## Mus musculus Adhesion G protein-coupled receptor L1 (Adgrl1)

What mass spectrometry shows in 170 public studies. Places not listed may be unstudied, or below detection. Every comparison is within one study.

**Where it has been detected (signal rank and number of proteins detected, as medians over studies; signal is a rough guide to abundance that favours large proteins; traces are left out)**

  dentate gyrus; no. 740 of 3800 (2 studies, 640 to 840)
  thalamus; no. 1200 of 8800 (1 study)
  cerebrospinal fluid; no. 570 of 1800 (5 studies, 280 to 830)
  frontal cortex; no. 1100 of 5400 (2 studies, 860 to 1300)
  striatum; no. 1200 of 5200 (8 studies, middle half 1100 to 1600)
  primary neurons; no. 1600 of 9200 (1 study)
  cortex; no. 1200 of 5400 (2 studies, 1000 to 1400)
  olfactory bulb; no. 1200 of 4800 (2 studies)
  mixed forebrain culture; no. 1100 of 3300 (1 study)
  brain; no. 1500 of 5300 (39 studies, middle half 1200 to 2200)
  hypothalamus; no. 1600 of 6200 (6 studies, 1200 to 2700)
  prefrontal cortex; no. 1500 of 5100 (3 studies, 800 to 1600)
  medial prefrontal cortex; no. 1100 of 2400 (1 study)
  hippocampus; no. 1500 of 4500 (37 studies, middle half 1100 to 1700)
  hippocampal neurons; no. 1900 of 7300 (2 studies, 1300 to 2600)
  cortical neurons; no. 1800 of 5400 (6 studies, 1600 to 2700)
  cerebral cortex; no. 1700 of 4800 (14 studies, middle half 1200 to 1900)
  cortico-hippocampal neurons; no. 1500 of 3800 (1 study)
  corpus callosum; no. 1700 of 5100 (2 studies, 1000 to 2500)
  cultured hippocampal neurons; no. 2100 of 4400 (1 study)
  podocytes; no. 2800 of 7400 (1 study)
  brainstem; no. 2400 of 5000 (2 studies, 2100 to 2800)
  cerebellum; no. 2900 of 6300 (6 studies, 400 to 3400)
  spinal cord; no. 2900 of 5300 (2 studies, 1500 to 4300)
  embryonic cerebral cortex; no. 3300 of 6200 (2 studies, 3100 to 3600)
  retina; no. 3300 of 5800 (5 studies, 2700 to 3600)
  mast cells; no. 3800 of 6600 (1 study)
  forebrain excitatory neurons; no. 3200 of 4700 (1 study)
  neocortex; no. 3400 of 5100 (1 study)
  MIN6 cells; no. 4400 of 8300 (1 study)
  testis; no. 4600 of 8900 (2 studies, 4400 to 4900)
  kidney; no. 5400 of 11000 (1 study)
  liver; no. 5500 of 11000 (1 study)
  embryonic stem cells; no. 4600 of 7200 (1 study)

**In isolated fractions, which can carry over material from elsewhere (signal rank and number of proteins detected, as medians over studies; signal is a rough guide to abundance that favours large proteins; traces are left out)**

  cerebral cortex, synaptoneurosomes; no. 420 of 8600 (1 study)
  forebrain, integral membranes; no. 230 of 1900 (1 study)
  hippocampus, FACS-sorted mossy fiber synaptosomes; no. 440 of 2400 (1 study)
  brain, extracellular vesicles; no. 460 of 2100 (1 study)
  cerebral cortex, synaptosomes; no. 840 of 6400 (2 studies, 730 to 950)
  brain, membranes; no. 750 of 3900 (3 studies, 690 to 1200)
  hippocampus, synaptosomes; no. 840 of 4900 (4 studies, 740 to 960)
  brain, synaptoneurosomes; no. 790 of 4300 (1 study)
  striatum synaptosomes, synaptosomes; no. 670 of 2500 (1 study)
  hippocampus, synaptic membranes; no. 720 of 2900 (1 study)
  prefrontal cortex, synaptic membranes; no. 750 of 3100 (1 study)
  brain, synaptic vesicles; no. 870 of 3100 (1 study)
  frontal cortex, synaptosomes; no. 860 of 3000 (1 study)
  synaptosomes; no. 870 of 3000 (1 study)
  cortical neuron neurites, neurites; no. 1200 of 4500 (1 study)
  inferior colliculus, synaptosome-enriched P2 fraction; no. 1400 of 4700 (1 study)
  cerebral cortex, cytosol; no. 1800 of 8200 (1 study)
  striatum, synaptosomes; no. 1800 of 7800 (1 study)

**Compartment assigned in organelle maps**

  plasma membrane; cortical neurons, E14TG2a cells

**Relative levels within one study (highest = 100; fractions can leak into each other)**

  brain 100, kidney 11, liver 11
  brain 100, kidney 23, liver 22
  dorsal spinal cord 100, dorsal root ganglion 13
  frontal cortex 100, hippocampus 81, striatum 74, septum 66, down to cerebellum 27

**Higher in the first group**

  hypothalamus of male diet-induced obese C57BL/6J mice | GLP-1RA/tesaglitazar conjugate vs vehicle | 1.7-fold (n=5)
  cultured primary mouse mast cells | IL-4 vs untreated | 2-fold (n=4)
  cultured primary mouse mast cells | IgE and IL-4 vs untreated | 1.9-fold (n=4)
  cultured primary mouse mast cells | IL-4 and IL-33 vs untreated | 1.5-fold (n=4)
  CD11b-positive microglia isolated from cerebrum of mice | APP NL-G-F knock-in vs wild type, 12 months old | quantified only in APP-KI 12 mo (n=3)
  neocortex lysate of CD-1 mice | E15.5 vs E14 | 2.2-fold (n=3)
  neocortex lysate of CD-1 mice | P0 vs E17 | 1.7-fold (n=3)

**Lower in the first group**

  splenic B cells from Cd23-cre mice activated for 24 h on CD40L-expressing feeder cells with IL-4 | Eif4a1 knockout vs wild type | 1.6-fold (n=3)
  cerebrospinal fluid of mice | A30P alpha-synuclein transgenic vs wild type, at 18 months of age | 1.7-fold (n=6)
  cerebrospinal fluid of mice | 18 months vs 3 months of age, A30P transgenic | 1.6-fold (n=6)

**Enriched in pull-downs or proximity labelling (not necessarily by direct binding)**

  biotin-labeled proteins enriched from mouse cerebellum after in vivo photo-proximity labeling with GRID2 nanobody Nb381-DBF and labeling reagent 3 (Hyd-PEG4-dBt) | light irradiation (100 mA) vs no light | 2.8-fold (n=2)
  biotin-labeled proteins enriched from mouse cerebellum after in vivo photo-proximity labeling with GRID2 nanobody Nb381-DBF and labeling reagent 3 (Hyd-PEG4-dBt) | light irradiation (50 mA) vs no light | 2.3-fold (n=2)
  biotinylated proteins captured from hippocampal CA1 pyramidal neurons of mice | PSD95 intrabody-TurboID vs control TurboID, wild-type mice, 6 months | 2.5-fold (n=4)
  biotinylated proteins captured from hippocampal CA1 of mice | PSD95-TurboID in stratum radiatum vs control TurboID | 2.9-fold (n=4)
  primary hippocampal neurons from wild-type neonatal mice cultured to DIV12, biotinylated by antibody-guided proximity labeling | anti-IgLON5 antibody-induced IgLON5 cluster proximity labeling vs control IgG labeling | 2.9-fold (n=4)
  streptavidin pull-downs from medial forebrain bundle of adult mice with APEX2 expressed in dopaminergic neurons | APEX2 labeling vs APEX2-negative control | quantified only in MFB APEX2 (n=4)
  streptavidin pull-downs from somatosensory cortex of Tlx3-Cre mice (layer 5 IT neurons) | PSD-targeted TurboID vs no TurboID | 2.5-fold (n=2)
  streptavidin pull-downs from somatosensory cortex of Sim1-Cre mice (layer 5 PT neurons) | PSD-targeted TurboID vs no TurboID | 2.4-fold (n=2)

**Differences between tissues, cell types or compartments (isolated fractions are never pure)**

  Mus musculus | brain capillary fraction vs whole brain lysate | 7.7-fold lower (n=4)
  Mus musculus | isolated brain endothelial cells vs full brain tissue | 120-fold lower (n=4)
  Mus musculus synaptic membranes | cerebellum vs hippocampus, males | 5.7-fold lower (n=4)
  Mus musculus | cerebellum vs frontal cortex | 3.7-fold lower (n=8)
  Mus musculus | dorsal spinal cord vs dorsal root ganglia | 8-fold higher (n=6)
  Mus musculus | kidney vs brain | 9.2-fold lower (n=2)
  Mus musculus | kidney vs brain | 4.5-fold lower (n=2)
  Mus musculus | liver vs brain | 9.5-fold lower (n=2)
  Mus musculus | liver vs brain | 4.6-fold lower (n=2)

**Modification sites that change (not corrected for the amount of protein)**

  S1123 phosphorylation (Q80TR1): ULK1/ULK2 double knockout mouse embryonic fibroblasts | HBSS starvation (1 h) vs fed DMEM, in ULK1-re-expressing cells | 1.8-fold higher (n=5)
  S1166 phosphorylation (Q80TR1): hippocampus of adult male C57BL/6N mice | pilocarpine-induced status epilepticus vs mock treatment, both 24 h after, diazepam given to both | 1.5-fold lower (n=4)
  S1379 phosphorylation (Q80TR1): cortex of 4-6 week-old mice | TrkC D240A;D242A knock-in vs wild type | 1.4-fold higher (n=4)
  T1167 phosphorylation (Q80TR1): cultured hippocampal neurons from mouse embryos (DIV21) | high KCl (56 mM, 5 min) vs low KCl (5.6 mM, 5 min) | 1.5-fold lower (n=4)